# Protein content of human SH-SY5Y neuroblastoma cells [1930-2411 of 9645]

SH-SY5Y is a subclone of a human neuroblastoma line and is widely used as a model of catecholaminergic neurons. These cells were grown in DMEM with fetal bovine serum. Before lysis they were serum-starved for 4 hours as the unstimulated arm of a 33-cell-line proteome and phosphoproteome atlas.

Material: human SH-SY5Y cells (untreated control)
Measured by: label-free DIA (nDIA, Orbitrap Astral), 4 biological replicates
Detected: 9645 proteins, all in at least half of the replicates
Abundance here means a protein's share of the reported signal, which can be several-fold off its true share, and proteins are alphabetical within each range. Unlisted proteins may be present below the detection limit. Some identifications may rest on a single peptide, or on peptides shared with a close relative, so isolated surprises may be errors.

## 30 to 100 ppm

| gene | description |
| --- | --- |
| AARS2 | Alanine--tRNA ligase, mitochondrial |
| AARSD1 | Alanyl-tRNA editing protein Aarsd1 |
| AATF | Protein AATF |
| ABCF2 | ATP-binding cassette sub-family F member 2 |
| ACACA | Acetyl-CoA carboxylase 1 |
| ACAD9 | Complex I assembly factor ACAD9, mitochondrial |
| ACBD3 | Golgi resident protein GCP60 |
| ADI1 | Acireductone dioxygenase |
| ADNP | Activity-dependent neuroprotector homeobox protein |
| AFDN | Afadin |
| AFG2A | ATPase family gene 2 protein homolog A |
| AGL | Glycogen debranching enzyme |
| AHCTF1 | Protein ELYS |
| AIDA | Axin interactor, dorsalization-associated protein |
| ALDH1B1 | Aldehyde dehydrogenase X, mitochondrial |
| AMPD2 | AMP deaminase 2 |
| ANKRD17 | Ankyrin repeat domain-containing protein 17 |
| ANXA4 | Annexin A4 |
| AP3S1 | AP-3 complex subunit sigma-1 |
| APPL1 | DCC-interacting protein 13-alpha |
| ARFGAP2 | ADP-ribosylation factor GTPase-activating protein 2 |
| ARHGAP17 | Rho GTPase-activating protein 17 |
| ARHGEF1 | Rho guanine nucleotide exchange factor 1 |
| ARHGEF2 | Rho guanine nucleotide exchange factor 2 |
| ARID1A | AT-rich interactive domain-containing protein 1A |
| ARL6IP5 | PRA1 family protein 3 |
| ARL8B | ADP-ribosylation factor-like protein 8B |
| ARPC1B | Actin-related protein 2/3 complex subunit 1B |
| ASAH1 | Acid ceramidase |
| ASF1A | Histone chaperone ASF1A |
| ATAD3B | ATPase family AAA domain-containing protein 3B |
| ATG4B | Cysteine protease ATG4B |
| ATP1B1 | Sodium/potassium-transporting ATPase subunit beta-1 |
| ATP5MF | ATP synthase F(0) complex subunit f, mitochondrial |
| ATP6V0A1 | V-type proton ATPase 116 kDa subunit a 1 |
| ATP6V1F | V-type proton ATPase subunit F |
| ATP6V1H | V-type proton ATPase subunit H |
| ATP7A | Copper-transporting ATPase 1 |
| AURKC | Aurora kinase C |
| BCAS2 | Pre-mRNA-splicing factor SPF27 |
| BLOC1S2 | Biogenesis of lysosome-related organelles complex 1 subunit 2 |
| BLVRB | Flavin reductase (NADPH) |
| BMS1 | Ribosome biogenesis protein BMS1 homolog |
| BUD23 | 18S rRNA (guanine-N(7))-methyltransferase |
| C11orf98 | Uncharacterized protein C11orf98 |
| CAB39 | Calcium-binding protein 39 |
| CAP2 | Adenylyl cyclase-associated protein 2 |
| CASK | Peripheral plasma membrane protein CASK |
| CDC23 | Cell division cycle protein 23 homolog |
| CDH4 | Cadherin-4 |
| CDK11B | Cyclin-dependent kinase 11B |
| CDK12 | Cyclin-dependent kinase 12 |
| CDK5 | Cyclin-dependent kinase 5 |
| CDKN2AIP | CDKN2A-interacting protein |
| CELF2 | CUGBP Elav-like family member 2 |
| CELF3 | CUGBP Elav-like family member 3 |
| CEPT1 | Choline/ethanolaminephosphotransferase 1 |
| CERS6 | Ceramide synthase 6 |
| CFL2 | Cofilin-2 |
| CHAF1B | Chromatin assembly factor 1 subunit B |
| CHMP4A | Charged multivesicular body protein 4a |
| CHMP7 | Charged multivesicular body protein 7 |
| CKMT1A | Creatine kinase U-type, mitochondrial |
| CLN6 | Ceroid-lipofuscinosis neuronal protein 6 |
| CLPB | Mitochondrial disaggregase |
| CLPP | ATP-dependent Clp protease proteolytic subunit, mitochondrial |
| CLUH | Clustered mitochondria protein homolog |
| CNN2 | Calponin-2 |
| CNOT2 | CCR4-NOT transcription complex subunit 2 |
| CNOT9 | CCR4-NOT transcription complex subunit 9 |
| COPS8 | COP9 signalosome complex subunit 8 |
| COTL1 | Coactosin-like protein |
| COX7A2 | Cytochrome c oxidase subunit 7A2, mitochondrial |
| CPPED1 | Serine/threonine-protein phosphatase CPPED1 |
| CPT1A | Carnitine O-palmitoyltransferase 1, liver isoform |
| CRTAP | Cartilage-associated protein |
| CSNK2A2 | Casein kinase II subunit alpha' |
| CSTF1 | Cleavage stimulation factor subunit 1 |
| CTR9 | RNA polymerase-associated protein CTR9 homolog |
| CWC15 | Spliceosome-associated protein CWC15 homolog |
| DBR1 | Lariat debranching enzyme |
| DCAF13 | DDB1- and CUL4-associated factor 13 |
| DCAKD | Dephospho-CoA kinase domain-containing protein |
| DCTN5 | Dynactin subunit 5 |
| DDI2 | Protein DDI1 homolog 2 |
| DDX10 | Probable ATP-dependent RNA helicase DDX10 |
| DDX49 | Probable ATP-dependent RNA helicase DDX49 |
| DDX56 | Probable ATP-dependent RNA helicase DDX56 |
| DENR | Density-regulated protein |
| DHPS | Deoxyhypusine synthase |
| DHX36 | ATP-dependent DNA/RNA helicase DHX36 |
| DHX38 | Pre-mRNA-splicing factor ATP-dependent RNA helicase PRP16 |
| DHX57 | Putative ATP-dependent RNA helicase DHX57 |
| DHX8 | ATP-dependent RNA helicase DHX8 |
| DIAPH1 | Protein diaphanous homolog 1 |
| DIMT1 | Dimethyladenosine transferase |
| DNAJC10 | DnaJ homolog subfamily C member 10 |
| DNAJC19 | Mitochondrial import inner membrane translocase subunit TIM14 |
| DNTTIP2 | Deoxynucleotidyltransferase terminal-interacting protein 2 |
| DOCK7 | Dedicator of cytokinesis protein 7 |
| DTD1 | D-aminoacyl-tRNA deacylase 1 |
| ECI2 | Enoyl-CoA delta isomerase 2 |
| ECPAS | Proteasome adapter and scaffold protein ECM29 |
| EED | Polycomb protein EED |
| EFL1 | Elongation factor-like GTPase 1 |
| EI24 | Etoposide-induced protein 2.4 homolog |
| EIF1 | Eukaryotic translation initiation factor 1 |
| EIF2B4 | Translation initiation factor eIF2B subunit delta |
| EIF2B5 | Translation initiation factor eIF2B subunit epsilon |
| EIF4EBP1 | Eukaryotic translation initiation factor 4E-binding protein 1 |
| EIPR1 | EARP and GARP complex-interacting protein 1 |
| ELP1 | Elongator complex protein 1 |
| ELP2 | Elongator complex protein 2 |
| EMC2 | ER membrane protein complex subunit 2 |
| EMC3 | ER membrane protein complex subunit 3 |
| EPHA7 | Ephrin type-A receptor 7 |
| EPS15L1 | Epidermal growth factor receptor substrate 15-like 1 |
| ESYT2 | Extended synaptotagmin-2 |
| EXOC2 | Exocyst complex component 2 |
| EXOC3 | Exocyst complex component 3 |
| EXOSC10 | Exosome complex component 10 |
| EXOSC6 | Exosome complex component MTR3 |
| EXOSC7 | Exosome complex component RRP42 |
| EXOSC8 | Exosome complex component RRP43 |
| FAF1 | FAS-associated factor 1 |
| FAF2 | FAS-associated factor 2 |
| FAHD1 | Oxaloacetate tautomerase FAHD1, mitochondrial |
| FAM120A | Constitutive coactivator of PPAR-gamma-like protein 1 |
| FAM136A | Protein FAM136A |
| FAM241B | Protein FAM241B |
| FDXR | NADPH:adrenodoxin oxidoreductase, mitochondrial |
| FHL1 | Four and a half LIM domains protein 1 |
| FKBP8 | Peptidyl-prolyl cis-trans isomerase FKBP8 |
| FN1 | Fibronectin |
| FNTA | Protein farnesyltransferase/geranylgeranyltransferase type-1 subunit alpha |
| FOXK1 | Forkhead box protein K1 |
| GAA | Lysosomal alpha-glucosidase |
| GADD45GIP1 | Large ribosomal subunit protein mL64 |
| GALK1 | Galactokinase |
| GALNT1 | Polypeptide N-acetylgalactosaminyltransferase 1 |
| GAPVD1 | GTPase-activating protein and VPS9 domain-containing protein 1 |
| GATA3 | Trans-acting T-cell-specific transcription factor GATA-3 |
| GATAD2A | Transcriptional repressor p66-alpha |
| GATD3 | Glutamine amidotransferase-like class 1 domain-containing protein 3, mitochondrial |
| GBA1 | Lysosomal acid glucosylceramidase |
| GCDH | Glutaryl-CoA dehydrogenase, mitochondrial |
| GDAP1 | Ganglioside-induced differentiation-associated protein 1 |
| GET4 | Golgi to ER traffic protein 4 homolog |
| GGPS1 | Geranylgeranyl pyrophosphate synthase |
| GINS2 | DNA replication complex GINS protein PSF2 |
| GLA | Alpha-galactosidase A |
| GLB1 | Beta-galactosidase |
| GLG1 | Golgi apparatus protein 1 |
| GLUL | Glutamine synthetase |
| GMPR | GMP reductase 1 |
| GNA13 | Guanine nucleotide-binding protein subunit alpha-13 |
| GNG8 | Guanine nucleotide-binding protein G(I)/G(S)/G(O) subunit gamma-8 |
| GNL2 | Nucleolar GTP-binding protein 2 |
| GOLPH3L | Golgi phosphoprotein 3-like |
| GPKOW | G-patch domain and KOW motifs-containing protein |
| GPN1 | GPN-loop GTPase 1 |
| GRB2 | Growth factor receptor-bound protein 2 |
| GRWD1 | Glutamate-rich WD repeat-containing protein 1 |
| GSS | Glutathione synthetase |
| GTF3C4 | General transcription factor 3C polypeptide 4 |
| HARS2 | Histidine--tRNA ligase, mitochondrial |
| HAT1 | Histone acetyltransferase type B catalytic subunit |
| HDGFL3 | Hepatoma-derived growth factor-related protein 3 |
| HEBP2 | Heme-binding protein 2 |
| HERC4 | Probable E3 ubiquitin-protein ligase HERC4 |
| HEXA | Beta-hexosaminidase subunit alpha |
| HLA-A | HLA class I histocompatibility antigen, A alpha chain |
| HMG20A | High mobility group protein 20A |
| HMGCS1 | Hydroxymethylglutaryl-CoA synthase, cytoplasmic |
| HMOX2 | Heme oxygenase 2 |
| HNRNPH2 | Heterogeneous nuclear ribonucleoprotein H2 |
| HSD17B11 | Estradiol 17-beta-dehydrogenase 11 |
| HSPA13 | Heat shock 70 kDa protein 13 |
| IER3IP1 | Immediate early response 3-interacting protein 1 |
| IGF2R | Cation-independent mannose-6-phosphate receptor |
| ILKAP | Integrin-linked kinase-associated serine/threonine phosphatase 2C |
| ILVBL | 2-hydroxyacyl-CoA lyase 2 |
| IMPDH1 | Inosine-5'-monophosphate dehydrogenase 1 |
| INPP5F | Phosphatidylinositide phosphatase SAC2 |
| INTS11 | Integrator complex subunit 11 |
| ITGA2 | Integrin alpha-2 |
| IVD | Isovaleryl-CoA dehydrogenase, mitochondrial |
| JAM3 | Junctional adhesion molecule C |
| KDM1A | Lysine-specific histone demethylase 1A |
| KDM2A | Lysine-specific demethylase 2A |
| KDM3B | Lysine-specific demethylase 3B |
| KIF4A | Chromosome-associated kinesin KIF4A |
| KNTC1 | Kinetochore-associated protein 1 |
| KRAS | GTPase KRas |
| KRT8 | Keratin, type II cytoskeletal 8 |
| LARP7 | La-related protein 7 |
| LARS2 | Leucine--tRNA ligase, mitochondrial |
| LCLAT1 | Lysocardiolipin acyltransferase 1 |
| LCMT1 | Leucine carboxyl methyltransferase 1 |
| LEO1 | RNA polymerase-associated protein LEO1 |
| LIG1 | DNA ligase 1 |
| LIG3 | DNA ligase 3 |
| LIMS1 | LIM and senescent cell antigen-like-containing domain protein 1 |
| LIN7A | Protein lin-7 homolog A |
| LIN7C | Protein lin-7 homolog C |
| LRRC57 | Leucine-rich repeat-containing protein 57 |
| LSM14A | Protein LSM14 homolog A |
| LSM14B | Protein LSM14 homolog B |
| LSS | Lanosterol synthase |
| LZIC | Protein LZIC |
| MACF1 | Microtubule-actin cross-linking factor 1, isoforms 1/2/3/4/5 |
| MAK16 | Protein MAK16 homolog |
| MAOA | Amine oxidase [flavin-containing] A |
| MAPK3 | Mitogen-activated protein kinase 3 |
| MAPRE2 | Microtubule-associated protein RP/EB family member 2 |
| MCFD2 | Multiple coagulation factor deficiency protein 2 |
| MCMBP | Mini-chromosome maintenance complex-binding protein |
| MDC1 | Mediator of DNA damage checkpoint protein 1 |
| ME1 | NADP-dependent malic enzyme |
| MESD | LRP chaperone MESD |
| METTL26 | Methyltransferase-like 26 |
| MFAP1 | Microfibrillar-associated protein 1 |
| MIEN1 | Migration and invasion enhancer 1 |
| MMAB | Corrinoid adenosyltransferase MMAB |
| MMGT1 | ER membrane protein complex subunit 5 |
| MMTAG2 | Multiple myeloma tumor-associated protein 2 |
| MMUT | Methylmalonyl-CoA mutase, mitochondrial |
| MORF4L2 | Mortality factor 4-like protein 2 |
| MOV10 | Helicase MOV-10 |
| MOXD1 | DBH-like monooxygenase protein 1 |
| MRI1 | Methylthioribose-1-phosphate isomerase |
| MRPL16 | Large ribosomal subunit protein uL16m |
| MRPL18 | Large ribosomal subunit protein uL18m |
| MRPL20 | Large ribosomal subunit protein bL20m |
| MRPL21 | Large ribosomal subunit protein bL21m |
| MRPL22 | Large ribosomal subunit protein uL22m |
| MRPL23 | Large ribosomal subunit protein uL23m |
| MRPL34 | Large ribosomal subunit protein bL34m |
| MRPL4 | Large ribosomal subunit protein uL4m |
| MRPL40 | Large ribosomal subunit protein mL40 |
| MRPL41 | Large ribosomal subunit protein mL41 |
| MRPL43 | Large ribosomal subunit protein mL43 |
| MRPL58 | Large ribosomal subunit protein mL62 |
| MRPS17 | Small ribosomal subunit protein uS17m |
| MRPS18A | Large ribosomal subunit protein mL66 |
| MRPS28 | Small ribosomal subunit protein bS1m |
| MRRF | Ribosome-recycling factor, mitochondrial |
| MTA3 | Metastasis-associated protein MTA3 |
| MTOR | Serine/threonine-protein kinase mTOR |
| MYO1C | Unconventional myosin-Ic |
| NAA10 | N-alpha-acetyltransferase 10 |
| NAA25 | N-alpha-acetyltransferase 25, NatB auxiliary subunit |
| NACA2 | Nascent polypeptide-associated complex subunit alpha-2 |
| NACC1 | Nucleus accumbens-associated protein 1 |
| NAPG | Gamma-soluble NSF attachment protein |
| NAT14 | Probable N-acetyltransferase 14 |
| NCDN | Neurochondrin |
| NDUFA11 | NADH dehydrogenase [ubiquinone] 1 alpha subcomplex subunit 11 |
| NDUFA12 | NADH dehydrogenase [ubiquinone] 1 alpha subcomplex subunit 12 |
| NDUFA8 | NADH dehydrogenase [ubiquinone] 1 alpha subcomplex subunit 8 |
| NDUFAF2 | NADH dehydrogenase [ubiquinone] 1 alpha subcomplex assembly factor 2 |
| NDUFAF4 | NADH dehydrogenase [ubiquinone] 1 alpha subcomplex assembly factor 4 |
| NDUFS7 | NADH dehydrogenase [ubiquinone] iron-sulfur protein 7, mitochondrial |
| NDUFV1 | NADH dehydrogenase [ubiquinone] flavoprotein 1, mitochondrial |
| NELFA | Negative elongation factor A |
| NELFCD | Negative elongation factor C/D |
| NELFE | Negative elongation factor E |
| NEMF | Ribosome quality control complex subunit NEMF |
| NFYB | Nuclear transcription factor Y subunit beta |
| NHLRC2 | NHL repeat-containing protein 2 |
| NHP2 | H/ACA ribonucleoprotein complex subunit 2 |
| NIF3L1 | NIF3-like protein 1 |
| NIT1 | Deaminated glutathione amidase |
| NLE1 | Notchless protein homolog 1 |
| NME4 | Nucleoside diphosphate kinase, mitochondrial |
| NMT2 | Glycylpeptide N-tetradecanoyltransferase 2 |
| NOL11 | Nucleolar protein 11 |
| NOP16 | Nucleolar protein 16 |
| NOSIP | Nitric oxide synthase-interacting protein |
| NSUN5 | 28S rRNA (cytosine-C(5))-methyltransferase |
| NT5C2 | Cytosolic purine 5'-nucleotidase |
| NUDCD1 | NudC domain-containing protein 1 |
| NUDCD3 | NudC domain-containing protein 3 |
| NUDT1 | Oxidized purine nucleoside triphosphate hydrolase |
| NUP37 | Nucleoporin Nup37 |
| NUP43 | Nucleoporin Nup43 |
| OGFR | Opioid growth factor receptor |
| OPA1 | Dynamin-like GTPase OPA1, mitochondrial |
| OSBP | Oxysterol-binding protein 1 |
| OSBPL9 | Oxysterol-binding protein-related protein 9 |
| OSTC | Oligosaccharyltransferase complex subunit OSTC |
| PACSIN2 | Protein kinase C and casein kinase substrate in neurons protein 2 |
| PALS2 | Protein PALS2 |
| PBRM1 | Protein polybromo-1 |
| PCDHB2 | Protocadherin beta-2 |
| PCDHGA3 | Protocadherin gamma-A3 |
| PCK2 | Phosphoenolpyruvate carboxykinase [GTP], mitochondrial |
| PCYOX1 | Prenylcysteine oxidase 1 |
| PDCL3 | Phosducin-like protein 3 |
| PDE6D | Retinal rod rhodopsin-sensitive cGMP 3',5'-cyclic phosphodiesterase subunit delta |
| PDLIM1 | PDZ and LIM domain protein 1 |
| PDLIM5 | PDZ and LIM domain protein 5 |
| PDLIM7 | PDZ and LIM domain protein 7 |
| PGM3 | Phosphoacetylglucosamine mutase |
| PGP | Glycerol-3-phosphate phosphatase |
| PHAX | Phosphorylated adapter RNA export protein |
| PHOX2B | Paired mesoderm homeobox protein 2B |
| PITPNA | Phosphatidylinositol transfer protein alpha isoform |
| PNO1 | RNA-binding protein PNO1 |
| PNPLA8 | Calcium-independent phospholipase A2-gamma |
| PODXL | Podocalyxin |
| POGZ | Pogo transposable element with ZNF domain |
| POLR1D | DNA-directed RNA polymerases I and III subunit RPAC2 |
| POLR2A | DNA-directed RNA polymerase II subunit RPB1 |
| POLR2G | DNA-directed RNA polymerase II subunit RPB7 |
| POLR2L | DNA-directed RNA polymerases I, II, and III subunit RPABC5 |
| PPCS | Phosphopantothenate--cysteine ligase |
| PPIC | Peptidyl-prolyl cis-trans isomerase C |
| PPIF | Peptidyl-prolyl cis-trans isomerase F, mitochondrial |
| PPIG | Peptidyl-prolyl cis-trans isomerase G |
| PPM1A | Protein phosphatase 1A |
| PPM1B | Protein phosphatase 1B |
| PPP1R10 | Serine/threonine-protein phosphatase 1 regulatory subunit 10 |
| PPP1R14B | Protein phosphatase 1 regulatory subunit 14B |
| PPP1R2B | Protein phosphatase inhibitor 2 family member B |
| PPP4C | Serine/threonine-protein phosphatase 4 catalytic subunit |
| PPP6R3 | Serine/threonine-protein phosphatase 6 regulatory subunit 3 |
| PRKAA1 | 5'-AMP-activated protein kinase catalytic subunit alpha-1 |
| PRKACA | cAMP-dependent protein kinase catalytic subunit alpha |
| PRKAR2A | cAMP-dependent protein kinase type II-alpha regulatory subunit |
| PRKRA | Interferon-inducible double-stranded RNA-dependent protein kinase activator A |
| PRP4K | Serine/threonine-protein kinase PRP4 homolog |
| PRPF38A | Pre-mRNA-splicing factor 38A |
| PRPSAP2 | Phosphoribosyl pyrophosphate synthase-associated protein 2 |
| PRRC1 | Protein PRRC1 |
| PSMD10 | 26S proteasome non-ATPase regulatory subunit 10 |
| PSMG1 | Proteasome assembly chaperone 1 |
| PSMG2 | Proteasome assembly chaperone 2 |
| PTCD3 | Small ribosomal subunit protein mS39 |
| PTK7 | Inactive tyrosine-protein kinase 7 |
| PTPN11 | Tyrosine-protein phosphatase non-receptor type 11 |
| PUS1 | Pseudouridylate synthase 1 homolog |
| PYM1 | Partner of Y14 and mago |
| QTRT1 | Queuine tRNA-ribosyltransferase catalytic subunit 1 |
| RAB21 | Ras-related protein Rab-21 |
| RAB3D | Ras-related protein Rab-3D |
| RAB3GAP1 | Rab3 GTPase-activating protein catalytic subunit |
| RAB4A | Ras-related protein Rab-4A |
| RABGGTA | Geranylgeranyl transferase type-2 subunit alpha |
| RABGGTB | Geranylgeranyl transferase type-2 subunit beta |
| RAD21 | Double-strand-break repair protein rad21 homolog |
| RB1 | Retinoblastoma-associated protein |
| RBFOX2 | RNA binding protein fox-1 homolog 2 |
| RBM22 | Pre-mRNA-splicing factor RBM22 |
| RBM27 | RNA-binding protein 27 |
| RBM34 | RNA-binding protein 34 |
| RBX1 | E3 ubiquitin-protein ligase RBX1 |
| RCL1 | RNA 3'-terminal phosphate cyclase-like protein |
| RDH14 | Retinol dehydrogenase 14 |
| RELA | Transcription factor p65 |
| RFC1 | Replication factor C subunit 1 |
| RHOT1 | Mitochondrial Rho GTPase 1 |
| RIC8A | Chaperone Ric-8A |
| RMDN1 | Regulator of microtubule dynamics protein 1 |
| RNASEH2A | Ribonuclease H2 subunit A |
| RNF20 | E3 ubiquitin-protein ligase BRE1A |
| RNF40 | E3 ubiquitin-protein ligase BRE1B |
| RPAP3 | RNA polymerase II-associated protein 3 |
| RPE | Ribulose-phosphate 3-epimerase |
| RPL37A | Large ribosomal subunit protein eL43 |
| RPL7L1 | Ribosomal protein uL30-like |
| RRP1 | Ribosomal RNA processing protein 1 homolog A |
| RSF1 | Remodeling and spacing factor 1 |
| SAAL1 | Protein SAAL1 |
| SARS2 | Serine--tRNA ligase, mitochondrial |
| SCAMP1 | Secretory carrier-associated membrane protein 1 |
| SCARB2 | Lysosome membrane protein 2 |
| SCD | Stearoyl-CoA desaturase |
| SCO1 | Protein SCO1 homolog, mitochondrial |
| SCOC | Short coiled-coil protein |
| SCRIB | Protein scribble homolog |
| SDC1 | Syndecan-1 |
| SDCBP | Syntenin-1 |
| SDF4 | 45 kDa calcium-binding protein |
| SEC23B | Protein transport protein Sec23B |
| SEC61A2 | Protein transport protein Sec61 subunit alpha isoform 2 |
| SEC62 | Translocation protein SEC62 |
| SEH1L | Nucleoporin SEH1 |
| SELENOH | Selenoprotein H |
| SGPL1 | Sphingosine-1-phosphate lyase 1 |
| SH3GL1 | Endophilin-A2 |
| SHD | SH2 domain-containing adapter protein D |
| SHFL | Shiftless antiviral inhibitor of ribosomal frameshifting protein |
| SIN3A | Paired amphipathic helix protein Sin3a |
| SKIC8 | Superkiller complex protein 8 |
| SLC25A22 | Mitochondrial glutamate carrier 1 |
| SLC25A4 | ADP/ATP translocase 1 |
| SLK | STE20-like serine/threonine-protein kinase |
| SMAP1 | Stromal membrane-associated protein 1 |
| SMARCA1 | SWI/SNF-related matrix-associated actin-dependent regulator of chromatin subfamily A member 1 |
| SMNDC1 | Survival of motor neuron-related-splicing factor 30 |
| SNAP29 | Synaptosomal-associated protein 29 |
| SNAPIN | SNARE-associated protein Snapin |
| SNTA1 | Alpha-1-syntrophin |
| SNX27 | Sorting nexin-27 |
| SPAG9 | C-Jun-amino-terminal kinase-interacting protein 4 |
| SRP19 | Signal recognition particle 19 kDa protein |
| SRPK2 | SRSF protein kinase 2 |
| SRSF5 | Serine/arginine-rich splicing factor 5 |
| STAG2 | Cohesin subunit SA-2 |
| STAM | Signal transducing adapter molecule 1 |
| STK39 | STE20/SPS1-related proline-alanine-rich protein kinase |
| STUB1 | E3 ubiquitin-protein ligase CHIP |
| STXBP1 | Syntaxin-binding protein 1 |
| SUCLA2 | Succinate--CoA ligase [ADP-forming] subunit beta, mitochondrial |
| SUPT6H | Transcription elongation factor SPT6 |
| SYMPK | Symplekin |
| SYNE2 | Nesprin-2 |
| SYNJ2BP | Synaptojanin-2-binding protein |
| SYNPO2 | Synaptopodin-2 |
| TACO1 | Translational activator of cytochrome c oxidase 1 |
| TATDN1 | Deoxyribonuclease TATDN1 |
| TBC1D15 | TBC1 domain family member 15 |
| TCAF1 | TRPM8 channel-associated factor 1 |
| TFAP2B | Transcription factor AP-2-beta |
| TFCP2 | Alpha-globin transcription factor CP2 |
| THOC1 | THO complex subunit 1 |
| THOP1 | Thimet oligopeptidase |
| THUMPD1 | THUMP domain-containing protein 1 |
| THUMPD3 | tRNA (guanine(6)-N(2))-methyltransferase THUMP3 |
| TIGAR | Fructose-2,6-bisphosphatase TIGAR |
| TIMM9 | Mitochondrial import inner membrane translocase subunit Tim9 |
| TJP1 | Tight junction protein 1 |
| TKFC | Triokinase/FMN cyclase |
| TLE1 | Transducin-like enhancer protein 1 |
| TMT1A | Thiol S-methyltransferase TMT1A |
| TMUB1 | Transmembrane and ubiquitin-like domain-containing protein 1 |
| TMX4 | Thioredoxin-related transmembrane protein 4 |
| TNPO3 | Transportin-3 |
| TOMM7 | Mitochondrial import receptor subunit TOM7 homolog |
| TOR1AIP2 | Torsin-1A-interacting protein 2 |
| TPX2 | Targeting protein for Xklp2 |
| TRAPPC3 | Trafficking protein particle complex subunit 3 |
| TRMT5 | tRNA (guanine(37)-N(1))-methyltransferase |
| TUBGCP2 | Gamma-tubulin complex component 2 |
| TXNDC9 | Thioredoxin domain-containing protein 9 |
| UAP1 | UDP-N-acetylhexosamine pyrophosphorylase |
| UAP1L1 | UDP-N-acetylhexosamine pyrophosphorylase-like protein 1 |
| UBA5 | Ubiquitin-like modifier-activating enzyme 5 |
| UBE2B | Ubiquitin-conjugating enzyme E2 B |
| UBE2C | Ubiquitin-conjugating enzyme E2 C |
| UBFD1 | Ubiquitin domain-containing protein UBFD1 |
| UBXN7 | UBX domain-containing protein 7 |
| UCHL3 | Ubiquitin carboxyl-terminal hydrolase isozyme L3 |
| UNC45A | Protein unc-45 homolog A |
| UQCC2 | Ubiquinol-cytochrome c reductase complex assembly factor 2 |
| USP11 | Ubiquitin carboxyl-terminal hydrolase 11 |
| USP4 | Ubiquitin carboxyl-terminal hydrolase 4 |
| UTP18 | U3 small nucleolar RNA-associated protein 18 homolog |
| UTP25 | U3 small nucleolar RNA-associated protein 25 homolog |
| VAC14 | Protein VAC14 homolog |
| VAMP3 | Vesicle-associated membrane protein 3 |
| VMA21 | Vacuolar ATPase assembly integral membrane protein VMA21 |
| VPS26B | Vacuolar protein sorting-associated protein 26B |
| WASHC5 | WASH complex subunit 5 |
| WBP2 | WW domain-binding protein 2 |
| WDR12 | Ribosome biogenesis protein WDR12 |
| WDR33 | pre-mRNA 3' end processing protein WDR33 |
| WDR36 | WD repeat-containing protein 36 |
| WIZ | Protein Wiz |
| XPOT | Exportin-T |
| YIF1B | Protein YIF1B |
| YME1L1 | ATP-dependent zinc metalloprotease YME1L1 |
| YTHDC1 | YTH domain-containing protein 1 |
| ZC3H14 | Zinc finger CCCH domain-containing protein 14 |
| ZC3HAV1 | Zinc finger CCCH-type antiviral protein 1 |
| ZC3HAV1L | Zinc finger CCCH-type antiviral protein 1-like |
| ZCCHC3 | Zinc finger CCHC domain-containing protein 3 |
| ZNF512 | Zinc finger protein 512 |
| ZNF638 | Zinc finger protein 638 |
| ZPR1 | Zinc finger protein ZPR1 |
| ZW10 | Centromere/kinetochore protein zw10 homolog |